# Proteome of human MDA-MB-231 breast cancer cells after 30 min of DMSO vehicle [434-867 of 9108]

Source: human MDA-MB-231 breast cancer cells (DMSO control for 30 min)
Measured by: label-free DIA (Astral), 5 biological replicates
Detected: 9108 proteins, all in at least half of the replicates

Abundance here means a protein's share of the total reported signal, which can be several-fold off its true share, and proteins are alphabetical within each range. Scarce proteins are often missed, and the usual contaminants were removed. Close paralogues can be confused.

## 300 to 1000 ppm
ACAT1
ACTR2
ACTR3
AHSA1
ANP32E
ARL6IP1
ARPC3
BCAP31
BSG
CAPRIN1
CCDC43
CD59
CDK1
CKAP4
CLTA
CNBP
CNDP2
COPA
COPE
COPZ1
CORO1C
COX4I1
CSNK2B
DDOST
DDX1
DDX3X
DNAJA1
DYNC1H1
DYNLL1
DYNLRB1
EBP
EIF3B
EIF3H
EIF3I
EIF3M
EIF4A2
ELOC
EPHX1
FAU
G3BP2
GBE1
GRHPR
GSPT2
GSTM3
HM13
HMGA1
HNRNPA0
HNRNPH2
HPRT1
HSD17B12
ILF2
ILF3
IMMT
IPO7
JPT1
KHSRP
LMAN1
LRPPRC
MAT2A
MT-CO2
MTHFD1
MVP
MYCBP
MYOF
NASP
NONO
NUDT5
OLA1
PARN
PCBP2
PDCD5
PDCD6IP
POLD1
POLR1C
PPIL1
PPME1
PPP2CA
PRDX4
PSMC1
PSMD3
PSMD7
PYGM
RAB10
RAB14
RAC1
RALY
RAP1B
RBMX
RPL13A
RPL23
RPL27
RPL35
RPL35A
RPL36
RPN1
RPS16
RRBP1
SBDS
SERPINB6
SLC3A2
SNU13
SPTBN1
SRP9
ST13
SUMO2
SURF4
TBCA
TFRC
TUFM
TXNDC17
U2AF1
UBE2I
UBE2L3
VBP1
VDAC2

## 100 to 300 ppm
ABCE1
ABCF1
ABHD14B
ACO2
ACOT7
ACSL4
ADGRE5
ADH5
ADIRF
AIMP1
AK2
AKR1A1
ALDOC
ANXA4
AP1B1
AP1M1
AP2A1
APLP2
ARCN1
ARF6
ARHGAP1
ARHGDIB
ARL6IP5
ARPC2
ATIC
ATL3
ATP1B1
ATP1B3
ATP2A2
ATP5MF
ATP5PB
ATP6V1B2
BAG2
BASP1
BAX
BCCIP
BLVRB
BOLA2
BTF3
BTF3L4
CALB2
CALD1
CAND1
CAPN1
CAPZA2
CARS1
CCNDBP1
CD74
CD82
CD9
CDC37
CHMP4B
CIRBP
CNIH4
CNP
COPG1
COTL1
COX5A
COX6C
CPOX
CPSF6
CS
CSRP1
CTPS1
CTSB
CTTN
CYCS
DARS1
DCTN2
DDAH1
DDX17
DDX21
DDX27
DDX6
DEK
DHX15
DLD
DNAJB11
DNM2
DPP3
DUT
DYNC1I2
DYNC1LI1
ECHS1
EDF1
EEF1E1
EFHD2
EFTUD2
EIF1AY
EIF2S1
EIF2S2
EIF3A
EIF3C
EIF3D
EIF3E
EIF3F
EIF3G
EIF3K
EIF3L
EIF4E
EIF4G1
ELAVL1
ENOPH1
EPRS1
ERGIC2
ERH
ESD
ESYT1
EWSR1
FAF2
FAM114A1
FBL
FH
FKBP2
FKBP4
GARS1
GART
GGCT
GLRX3
GLS
GMFB
GNAI2
GNB2
GOT1
GOT2
GRSF1
GSTM4
H1-0
H1-5
H2AC21
H3-7
HADH
HADHA
HARS1
HEBP1
HIBADH
HINT2
HK1
HMGB3
HNRNPH3
HNRNPUL2
HSD17B10
HSPH1
HYPK
IARS1
IDI1
IGFBP7
INF2
ISG15
KIF5B
KPNA2
KTN1
LAMP1
LGALS3BP
LMAN2
LMNB2
LPP
LSM4
LSM8
LTA4H
LUC7L2
LYPLA2
MCTS1
MGST1
MRPL12
MTCH2
MYO1C
NANS
NARS1
NDUFA8
NMES1
NMT1
NNMT
NPEPPS
NUCB2
OAT
OSBPL3
OSTC
OTUB1
P4HA1
PAFAH1B3
PAK2
PARP1
PDAP1
PDCD6
PDHB
PDLIM5
PDLIM7
PEPD
PFDN1
PFDN2
PFKL
PGM1
PGM2
PGRMC2
PHB2
PHPT1
PPA2
PPP1CB
PPP2CB
PRKDC
PRMT1
PSMA1
PSMA4
PSMB4
PSMB7
PSMB8
PSMC2
PSMC3
PSMC4
PSMC6
PSMD1
PSMD11
PSMD13
PSMD4
PSME3
QARS1
RAB11B
RAB5C
RAB7A
RARS1
RBBP4
RBM8A
RDX
REEP5
RHOA
RHOG
RPA2
RPA3
RPL30
RPL34
RPL37A
RPL38
RPS27L
RTCB
RTRAF
SAFB2
SCP2
SCRN1
SEC22B
SEC61B
SEPTIN11
SEPTIN7
SERPINB9
SF3B1
SF3B2
SF3B4
SFXN3
SHMT2
SKP1
SLC25A1
SLC25A24
SLIRP
SMS
SNRPC
SNRPD2
SNRPE
SNRPGP15/SNRPG
SNX12
SOAT1
SOD2
SP100
SPANXB1
SQSTM1
SRI
SRP14
SRP54
SRP72
SSR3
STOML2
STRAP
SUMF2
SUMO1
SVIL
SYPL1
TARDBP
TBCB
TECR
TFAM
THRAP3
TIMM44
TMA7
TMCO1
TMED2
TMED7
TMSB4X
TMX1
TNPO1
TOP2A
TRA2B
TRAP1
TRIM25
TRIM28
TSPO
TTC1
TUBB2A
TXNRD1
U2AF2
UAP1L1
UBAP2L
UBE2D1
UBE2D3
UBE2K
UBQLN1
UCHL3
UGDH
UGP2
UQCRC1
UQCRC2
USP14
VAMP2
VAMP8
VARS1
VAT1
VPS35
XPO1
YARS1
YWHAH
ZYX